== 26S proteasome non-ATPase regulatory subunit 10 (PSMD10), Bos taurus ==

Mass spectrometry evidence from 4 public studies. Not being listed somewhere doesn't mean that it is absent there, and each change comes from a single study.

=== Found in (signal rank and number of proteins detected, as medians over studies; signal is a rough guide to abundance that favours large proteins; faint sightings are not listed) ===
  testis: #2000 of 4400 (1 study)
  blastocyst: #1500 of 2300 (1 study)
  rumen epithelium: #1800 of 3000 (1 study)
  arcuate nucleus: #2700 of 4300 (1 study)